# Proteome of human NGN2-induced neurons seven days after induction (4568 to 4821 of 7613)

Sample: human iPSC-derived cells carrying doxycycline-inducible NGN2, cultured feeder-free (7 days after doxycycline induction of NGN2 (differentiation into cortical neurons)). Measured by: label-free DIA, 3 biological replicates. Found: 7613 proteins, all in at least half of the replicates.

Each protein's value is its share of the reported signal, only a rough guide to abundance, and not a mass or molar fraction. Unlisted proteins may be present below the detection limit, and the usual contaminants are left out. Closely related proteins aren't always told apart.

RABEP2 (Rab GTPase-binding effector protein 2) [Q9H5N1]: 14 ppm; APBA1 (Amyloid-beta A4 precursor protein-binding family A member 1) [Q02410]: 14 ppm; SPARC (SPARC) [P09486]: 14 ppm; PCDHGB6 (Protocadherin gamma-B6) [Q9Y5F9]: 14 ppm; ECSIT (Evolutionarily conserved signaling intermediate in Toll pathway, mitochondrial) [Q9BQ95]: 14 ppm; TRMT11 (tRNA (guanine(10)-N(2))-methyltransferase TRMT11) [Q7Z4G4]: 14 ppm; MRPS17 (Small ribosomal subunit protein uS17m) [Q9Y2R5]: 14 ppm; VKORC1 (Vitamin K epoxide reductase complex subunit 1) [Q9BQB6]: 14 ppm; PLCH1 (1-phosphatidylinositol 4,5-bisphosphate phosphodiesterase eta-1) [Q4KWH8]: 14 ppm; ISY1 (Pre-mRNA-splicing factor ISY1 homolog) [Q9ULR0]: 14 ppm; SPPL2B (Signal peptide peptidase-like 2B) [Q8TCT7]: 13 ppm; UBR3 (E3 ubiquitin-protein ligase UBR3) [Q6ZT12]: 13 ppm; ANTXR2 (Anthrax toxin receptor 2) [P58335]: 13 ppm; FAR1 (Fatty acyl-CoA reductase 1) [Q8WVX9]: 13 ppm; H1-6 (Histone H1t) [P22492]: 13 ppm; RAB6C (Ras-related protein Rab-6C) [Q9H0N0]: 13 ppm; INTS12 (Integrator complex subunit 12) [Q96CB8]: 13 ppm; PDLIM5 (PDZ and LIM domain protein 5) [Q96HC4]: 13 ppm; GOSR1 (Golgi SNAP receptor complex member 1) [O95249]: 13 ppm; YEATS4 (YEATS domain-containing protein 4) [O95619]: 13 ppm; ZC3H13 (Zinc finger CCCH domain-containing protein 13) [Q5T200]: 13 ppm; POGLUT3 (Protein O-glucosyltransferase 3) [Q7Z4H8]: 13 ppm; KYAT1 (Kynurenine--oxoglutarate transaminase 1) [Q16773]: 13 ppm; RFC1 (Replication factor C subunit 1) [P35251]: 13 ppm; SH3PXD2A (SH3 and PX domain-containing protein 2A) [Q5TCZ1]: 13 ppm; ZMYND11 (Zinc finger MYND domain-containing protein 11) [Q15326]: 13 ppm; VMA21 (Vacuolar ATPase assembly integral membrane protein VMA21) [Q3ZAQ7]: 13 ppm; TSPYL5 (Testis-specific Y-encoded-like protein 5) [Q86VY4]: 13 ppm; GTF2H2C (General transcription factor IIH subunit 2-like protein) [Q6P1K8]: 13 ppm.
VMA12 (Vacuolar ATPase assembly protein VMA12) [Q8N511]: 13 ppm; HS2ST1 (Heparan sulfate 2-O-sulfotransferase 1) [Q7LGA3]: 13 ppm; ARG2 (Arginase-2, mitochondrial) [P78540]: 13 ppm; KAT7 (Histone acetyltransferase KAT7) [O95251]: 13 ppm; ZNHIT3 (Zinc finger HIT domain-containing protein 3) [Q15649]: 13 ppm; FUT8 (Alpha-(1,6)-fucosyltransferase) [Q9BYC5]: 13 ppm; KTI12 (Protein KTI12 homolog) [Q96EK9]: 13 ppm; FAM120A (Constitutive coactivator of PPAR-gamma-like protein 1) [Q9NZB2]: 13 ppm; SLC25A25 (Mitochondrial adenyl nucleotide antiporter SLC25A25) [Q6KCM7]: 13 ppm; SLC41A3 (Solute carrier family 41 member 3) [Q96GZ6]: 13 ppm; NOL10 (Nucleolar protein 10) [Q9BSC4]: 13 ppm; ENPP4 (Bis(5'-adenosyl)-triphosphatase ENPP4) [Q9Y6X5]: 13 ppm; ASTN2 (Astrotactin-2) [O75129]: 13 ppm; SAT2 (Thialysine N-epsilon-acetyltransferase) [Q96F10]: 13 ppm; LGALS1 (Galectin-1) [P09382]: 13 ppm; BICD2 (Protein bicaudal D homolog 2) [Q8TD16]: 13 ppm; B3GLCT (Beta-1,3-glucosyltransferase) [Q6Y288]: 13 ppm; WARS2 (Tryptophan--tRNA ligase, mitochondrial) [Q9UGM6]: 13 ppm; MRPS18C (Small ribosomal subunit protein bS18m) [Q9Y3D5]: 13 ppm; ARHGEF11 (Rho guanine nucleotide exchange factor 11) [O15085]: 13 ppm; ANKMY2 (Ankyrin repeat and MYND domain-containing protein 2) [Q8IV38]: 13 ppm; VAMP4 (Vesicle-associated membrane protein 4) [O75379]: 13 ppm; MGME1 (Mitochondrial genome maintenance exonuclease 1) [Q9BQP7]: 13 ppm; KEAP1 (Kelch-like ECH-associated protein 1) [Q14145]: 13 ppm; LZTFL1 (Leucine zipper transcription factor-like protein 1) [Q9NQ48]: 13 ppm; GID8 (Glucose-induced degradation protein 8 homolog) [Q9NWU2]: 13 ppm; PON2 (Serum paraoxonase/arylesterase 2) [Q15165]: 13 ppm; BAG1 (BAG family molecular chaperone regulator 1) [Q99933]: 13 ppm; PBX1 (Pre-B-cell leukemia transcription factor 1) [P40424]: 13 ppm.
SLC25A21 (Mitochondrial 2-oxodicarboxylate carrier) [Q9BQT8]: 13 ppm, found in 2 of 3; DENND2A (DENN domain-containing protein 2A) [Q9ULE3]: 13 ppm; ORC2 (Origin recognition complex subunit 2) [Q13416]: 13 ppm; CCDC97 (Coiled-coil domain-containing protein 97) [Q96F63]: 13 ppm; PKN3 (Serine/threonine-protein kinase N3) [Q6P5Z2]: 13 ppm; MIOS (GATOR2 complex protein MIOS) [Q9NXC5]: 13 ppm; MTG1 (Mitochondrial ribosome-associated GTPase 1) [Q9BT17]: 13 ppm; BCAR1 (Breast cancer anti-estrogen resistance protein 1) [P56945]: 13 ppm; USP32 (Ubiquitin carboxyl-terminal hydrolase 32) [Q8NFA0]: 13 ppm; AKTIP (AKT-interacting protein) [Q9H8T0]: 13 ppm; WDR54 (WD repeat-containing protein 54) [Q9H977]: 13 ppm; UFC1 (Ubiquitin-fold modifier-conjugating enzyme 1) [Q9Y3C8]: 13 ppm; APTX (Aprataxin) [Q7Z2E3]: 13 ppm; AK6 (Adenylate kinase isoenzyme 6) [Q9Y3D8]: 13 ppm; FMN2 (Formin-2) [Q9NZ56]: 13 ppm; PTN (Pleiotrophin) [P21246]: 13 ppm; ESF1 (ESF1 homolog) [Q9H501]: 13 ppm; TDRKH (Tudor and KH domain-containing protein) [Q9Y2W6]: 13 ppm; DMAC2 (Distal membrane-arm assembly complex protein 2) [Q9NW81]: 13 ppm; TUT7 (Terminal uridylyltransferase 7) [Q5VYS8]: 13 ppm; FAM83B (Protein FAM83B) [Q5T0W9]: 13 ppm, found in 2 of 3; SH2D3C (SH2 domain-containing protein 3C) [Q8N5H7]: 13 ppm; KCNA3 (Potassium voltage-gated channel subfamily A member 3) [P22001]: 13 ppm; PVR (Poliovirus receptor) [P15151]: 13 ppm; WIPF2 (WAS/WASL-interacting protein family member 2) [Q8TF74]: 13 ppm; HSD17B8 ((3R)-3-hydroxyacyl-CoA dehydrogenase) [Q92506]: 13 ppm; C2CD2L (Phospholipid transfer protein C2CD2L) [O14523]: 13 ppm; SYNM (Synemin) [O15061]: 13 ppm; DTX3 (Probable E3 ubiquitin-protein ligase DTX3) [Q8N9I9]: 13 ppm.
ECD (Protein ecdysoneless homolog) [O95905]: 13 ppm; N4BP1 (NEDD4-binding protein 1) [O75113]: 13 ppm; ACOX3 (Peroxisomal acyl-coenzyme A oxidase 3) [O15254]: 13 ppm; SUGP1 (SURP and G-patch domain-containing protein 1) [Q8IWZ8]: 13 ppm; ANAPC2 (Anaphase-promoting complex subunit 2) [Q9UJX6]: 13 ppm; C19orf47 (Uncharacterized protein C19orf47) [Q8N9M1]: 13 ppm; CAT (Catalase) [P04040]: 13 ppm; WDR81 (WD repeat-containing protein 81) [Q562E7]: 13 ppm; L1TD1 (LINE-1 type transposase domain-containing protein 1) [Q5T7N2]: 13 ppm; IPO13 (Importin-13) [O94829]: 13 ppm; ORC3 (Origin recognition complex subunit 3) [Q9UBD5]: 13 ppm; TMEM201 (Transmembrane protein 201) [Q5SNT2]: 13 ppm; TRIM46 (Tripartite motif-containing protein 46) [Q7Z4K8]: 13 ppm; ITGA6 (Integrin alpha-6) [P23229]: 13 ppm; CC2D1A (Coiled-coil and C2 domain-containing protein 1A) [Q6P1N0]: 13 ppm; MICU1 (Calcium uptake protein 1, mitochondrial) [Q9BPX6]: 13 ppm; UBIAD1 (UbiA prenyltransferase domain-containing protein 1) [Q9Y5Z9]: 13 ppm; PGS1 (CDP-diacylglycerol--glycerol-3-phosphate 3-phosphatidyltransferase, mitochondrial) [Q32NB8]: 13 ppm; EIF1AD (Probable RNA-binding protein EIF1AD) [Q8N9N8]: 13 ppm; RBFA (Putative ribosome-binding factor A, mitochondrial) [Q8N0V3]: 13 ppm; MEN1 (Menin) [O00255]: 13 ppm; SETX (Probable helicase senataxin) [Q7Z333]: 13 ppm; RBPJ (Recombining binding protein suppressor of hairless) [Q06330]: 13 ppm; ADI1 (Acireductone dioxygenase) [Q9BV57]: 13 ppm; POLR1F (DNA-directed RNA polymerase I subunit RPA43) [Q3B726]: 13 ppm; UGCG (Ceramide glucosyltransferase) [Q16739]: 13 ppm; RAB30 (Ras-related protein Rab-30) [Q15771]: 13 ppm; PRMT2 (Protein arginine N-methyltransferase 2) [P55345]: 13 ppm; MLLT1 (Protein ENL) [Q03111]: 13 ppm.
MLH1 (DNA mismatch repair protein Mlh1) [P40692]: 13 ppm; NSUN6 (tRNA (cytosine(72)-C(5))-methyltransferase NSUN6) [Q8TEA1]: 13 ppm; PIK3R1 (Phosphatidylinositol 3-kinase regulatory subunit alpha) [P27986]: 13 ppm; TMEM245 (Transmembrane protein 245) [Q9H330]: 13 ppm; RCC1L (RCC1-like G exchanging factor-like protein) [Q96I51]: 13 ppm; LAMA5 (Laminin subunit alpha-5) [O15230]: 13 ppm; ZSWIM8 (Zinc finger SWIM domain-containing protein 8) [A7E2V4]: 13 ppm; MALT1 (Mucosa-associated lymphoid tissue lymphoma translocation protein 1) [Q9UDY8]: 13 ppm; MELTF (Melanotransferrin) [P08582]: 13 ppm; SCRN2 (Secernin-2) [Q96FV2]: 13 ppm; TSC22D1 (TSC22 domain family protein 1) [Q15714]: 13 ppm; PRNP (Major prion protein) [P04156]: 13 ppm; CHTOP (Chromatin target of PRMT1 protein) [Q9Y3Y2]: 13 ppm, found in 2 of 3; MTR (Methionine synthase) [Q99707]: 13 ppm; COX17 (Cytochrome c oxidase copper chaperone) [Q14061]: 13 ppm; TATDN1 (Deoxyribonuclease TATDN1) [Q6P1N9]: 13 ppm; ZNF593 (Zinc finger protein 593) [O00488]: 13 ppm; ME1 (NADP-dependent malic enzyme) [P48163]: 13 ppm; TNFAIP2 (Tumor necrosis factor alpha-induced protein 2) [Q03169]: 13 ppm; CD200 (OX-2 membrane glycoprotein) [P41217]: 13 ppm; FHIP2B (FHF complex subunit HOOK-interacting protein 2B) [Q86V87]: 12 ppm; SLC38A10 (Solute carrier family 38 member 10) [Q9HBR0]: 12 ppm; RSBN1L (Lysine-specific demethylase RSBN1L) [Q6PCB5]: 12 ppm; AKAP13 (A-kinase anchor protein 13) [Q12802]: 12 ppm; PIKFYVE (1-phosphatidylinositol 3-phosphate 5-kinase) [Q9Y2I7]: 12 ppm; ABCC3 (ATP-binding cassette sub-family C member 3) [O15438]: 12 ppm; RAB31 (Ras-related protein Rab-31) [Q13636]: 12 ppm; AFG2B (ATPase family gene 2 protein homolog B) [Q9BVQ7]: 12 ppm; GPAT4 (Glycerol-3-phosphate acyltransferase 4) [Q86UL3]: 12 ppm.
ST8SIA1 (Alpha-N-acetylneuraminide alpha-2,8-sialyltransferase) [Q92185]: 12 ppm; HSP90AA4P (Putative heat shock protein HSP 90-alpha A4) [Q58FG1]: 12 ppm; VAMP7 (Vesicle-associated membrane protein 7) [P51809]: 12 ppm; ACTR8 (Actin-related protein 8) [Q9H981]: 12 ppm; NDRG1 (Protein NDRG1) [Q92597]: 12 ppm; NUDT9 (ADP-ribose pyrophosphatase, mitochondrial) [Q9BW91]: 12 ppm; RBPMS (RNA-binding protein with multiple splicing) [Q93062]: 12 ppm; SPRY4 (Protein sprouty homolog 4) [Q9C004]: 12 ppm; GNL3L (Guanine nucleotide-binding protein-like 3-like protein) [Q9NVN8]: 12 ppm; MAU2 (MAU2 chromatid cohesion factor homolog) [Q9Y6X3]: 12 ppm; RAD54L2 (Helicase ARIP4) [Q9Y4B4]: 12 ppm; POLR2K (DNA-directed RNA polymerases I, II, and III subunit RPABC4) [P53803]: 12 ppm; MARCHF5 (E3 ubiquitin-protein ligase MARCHF5) [Q9NX47]: 12 ppm; PIR (Pirin) [O00625]: 12 ppm; RUNDC1 (RUN domain-containing protein 1) [Q96C34]: 12 ppm; GABBR1 (Gamma-aminobutyric acid type B receptor subunit 1) [Q9UBS5]: 12 ppm; NACAD (NAC-alpha domain-containing protein 1) [O15069]: 12 ppm; TAB2 (TGF-beta-activated kinase 1 and MAP3K7-binding protein 2) [Q9NYJ8]: 12 ppm; C6orf120 (UPF0669 protein C6orf120) [Q7Z4R8]: 12 ppm; CDC42BPA (Serine/threonine-protein kinase MRCK alpha) [Q5VT25]: 12 ppm; PALM2AKAP2 (PALM2-AKAP2 fusion protein) [Q9Y2D5]: 12 ppm; EIF4E2 (Eukaryotic translation initiation factor 4E type 2) [O60573]: 12 ppm; CLYBL (Citramalyl-CoA lyase, mitochondrial) [Q8N0X4]: 12 ppm; UCK1 (Uridine-cytidine kinase 1) [Q9HA47]: 12 ppm, found in 2 of 3; SLC5A6 (Sodium-dependent multivitamin transporter) [Q9Y289]: 12 ppm; NRBP2 (Nuclear receptor-binding protein 2) [Q9NSY0]: 12 ppm; LRCH3 (DISP complex protein LRCH3) [Q96II8]: 12 ppm; FAM169A (Soluble lamin-associated protein of 75 kDa) [Q9Y6X4]: 12 ppm; CPLX1 (Complexin-1) [O14810]: 12 ppm.
SCAMP2 (Secretory carrier-associated membrane protein 2) [O15127]: 12 ppm; RABGAP1L (Rab GTPase-activating protein 1-like) [Q5R372]: 12 ppm; NUDT1 (Oxidized purine nucleoside triphosphate hydrolase) [P36639]: 12 ppm; PSEN2 (Presenilin-2) [P49810]: 12 ppm; NMNAT1 (Nicotinamide/nicotinic acid mononucleotide adenylyltransferase 1) [Q9HAN9]: 12 ppm; ZBTB8OS (Protein archease) [Q8IWT0]: 12 ppm; UTP25 (U3 small nucleolar RNA-associated protein 25 homolog) [Q68CQ4]: 12 ppm; NADSYN1 (Glutamine-dependent NAD(+) synthetase) [Q6IA69]: 12 ppm; ANAPC4 (Anaphase-promoting complex subunit 4) [Q9UJX5]: 12 ppm; MBD1 (Methyl-CpG-binding domain protein 1) [Q9UIS9]: 12 ppm; OSBPL6 (Oxysterol-binding protein-related protein 6) [Q9BZF3]: 12 ppm; GTPBP3 (5-taurinomethyluridine-[tRNA] synthase subunit GTPB3, mitochondrial) [Q969Y2]: 12 ppm; RASSF2 (Ras association domain-containing protein 2) [P50749]: 12 ppm; CDK1 (Cyclin-dependent kinase 1) [P06493]: 12 ppm; C8orf33 (UPF0488 protein C8orf33) [Q9H7E9]: 12 ppm; UBQLN4 (Ubiquilin-4) [Q9NRR5]: 12 ppm; C2orf49 (Ashwin) [Q9BVC5]: 12 ppm; ALAD (Delta-aminolevulinic acid dehydratase) [P13716]: 12 ppm; CDC42EP4 (Cdc42 effector protein 4) [Q9H3Q1]: 12 ppm; KCT2 (Keratinocyte-associated transmembrane protein 2) [Q8NC54]: 12 ppm; CCDC12 (Coiled-coil domain-containing protein 12) [Q8WUD4]: 12 ppm; STARD7 (StAR-related lipid transfer protein 7, mitochondrial) [Q9NQZ5]: 12 ppm; MYH7/MYH6 (Myosin-7) [P12883]: 12 ppm; DGKA (Diacylglycerol kinase alpha) [P23743]: 12 ppm; XXYLT1 (Xyloside xylosyltransferase 1) [Q8NBI6]: 12 ppm; DDX28 (Probable ATP-dependent RNA helicase DDX28) [Q9NUL7]: 12 ppm; LIMK1 (LIM domain kinase 1) [P53667]: 12 ppm; SLC22A15 (Solute carrier family 22 member 15) [Q8IZD6]: 12 ppm; MTFR2 (Mitochondrial fission regulator 2) [Q6P444]: 12 ppm.
RETSAT (All-trans-retinol 13,14-reductase) [Q6NUM9]: 12 ppm; SULF2 (Extracellular sulfatase Sulf-2) [Q8IWU5]: 12 ppm; SLC25A46 (Mitochondrial outer membrane protein SLC25A46) [Q96AG3]: 12 ppm; KDM5B (Lysine-specific demethylase 5B) [Q9UGL1]: 12 ppm; CCDC85C (Coiled-coil domain-containing protein 85C) [A6NKD9]: 12 ppm; CBLL1 (E3 ubiquitin-protein ligase Hakai) [Q75N03]: 12 ppm; NR2F6 (Nuclear receptor subfamily 2 group F member 6) [P10588]: 12 ppm; YIPF1 (Protein YIPF1) [Q9Y548]: 12 ppm; MCMBP (Mini-chromosome maintenance complex-binding protein) [Q9BTE3]: 12 ppm; IREB2 (Iron-responsive element-binding protein 2) [P48200]: 12 ppm; RPF1 (Ribosome production factor 1) [Q9H9Y2]: 12 ppm; PPP1R1C (Protein phosphatase 1 regulatory subunit 1C) [Q8WVI7]: 12 ppm; FHL3 (Four and a half LIM domains protein 3) [Q13643]: 12 ppm; SS18 (Protein SSXT) [Q15532]: 12 ppm; SGIP1 (SH3-containing GRB2-like protein 3-interacting protein 1) [Q9BQI5]: 12 ppm; URB1 (Nucleolar pre-ribosomal-associated protein 1) [O60287]: 12 ppm; SYT6 (Synaptotagmin-6) [Q5T7P8]: 12 ppm; DNMT3B (DNA (cytosine-5)-methyltransferase 3B) [Q9UBC3]: 12 ppm; IPO11 (Importin-11) [Q9UI26]: 12 ppm; TCF20 (Transcription factor 20) [Q9UGU0]: 12 ppm; LRRC20 (Leucine-rich repeat-containing protein 20) [Q8TCA0]: 12 ppm; TXNDC15 (Thioredoxin domain-containing protein 15) [Q96J42]: 12 ppm; ZNRF2 (E3 ubiquitin-protein ligase ZNRF2) [Q8NHG8]: 12 ppm; CAMKK2 (Calcium/calmodulin-dependent protein kinase kinase 2) [Q96RR4]: 12 ppm; LENG8 (Leukocyte receptor cluster member 8) [Q96PV6]: 12 ppm; PURB (Transcriptional regulator protein Pur-beta) [Q96QR8]: 12 ppm; SLC38A9 (Neutral amino acid transporter 9) [Q8NBW4]: 12 ppm; BMERB1 (bMERB domain-containing protein 1) [Q96MC5]: 12 ppm; OXR1 (Oxidation resistance protein 1) [Q8N573]: 12 ppm.
TTC4 (Tetratricopeptide repeat protein 4) [O95801]: 12 ppm; PPFIBP1 (Liprin-beta-1) [Q86W92]: 12 ppm; EXT2 (Exostosin-2) [Q93063]: 12 ppm; CAMSAP3 (Calmodulin-regulated spectrin-associated protein 3) [Q9P1Y5]: 12 ppm; NSMCE3 (Non-structural maintenance of chromosomes element 3 homolog) [Q96MG7]: 12 ppm; BACE1 (Beta-secretase 1) [P56817]: 12 ppm; PRMT8 (Protein arginine N-methyltransferase 8) [Q9NR22]: 12 ppm; ANKRD50 (Ankyrin repeat domain-containing protein 50) [Q9ULJ7]: 12 ppm; PKN2 (Serine/threonine-protein kinase N2) [Q16513]: 12 ppm; CAMKMT (Calmodulin-lysine N-methyltransferase) [Q7Z624]: 12 ppm; LYAR (Cell growth-regulating nucleolar protein) [Q9NX58]: 12 ppm; BRAT1 (Integrator complex assembly factor BRAT1) [Q6PJG6]: 12 ppm; EPB41L1 (Band 4.1-like protein 1) [Q9H4G0]: 12 ppm; HLA-B (HLA class I histocompatibility antigen, B alpha chain) [P01889]: 12 ppm; CCNYL1 (Cyclin-Y-like protein 1) [Q8N7R7]: 12 ppm; ICA1 (Islet cell autoantigen 1) [Q05084]: 12 ppm; P4HA2 (Prolyl 4-hydroxylase subunit alpha-2) [O15460]: 12 ppm; RPUSD2 (Pseudouridylate synthase RPUSD2) [Q8IZ73]: 12 ppm; MRS2 (Magnesium transporter MRS2 homolog, mitochondrial) [Q9HD23]: 12 ppm; MRI1 (Methylthioribose-1-phosphate isomerase) [Q9BV20]: 12 ppm; STAT1 (Signal transducer and activator of transcription 1-alpha/beta) [P42224]: 12 ppm; TTC27 (Tetratricopeptide repeat protein 27) [Q6P3X3]: 12 ppm.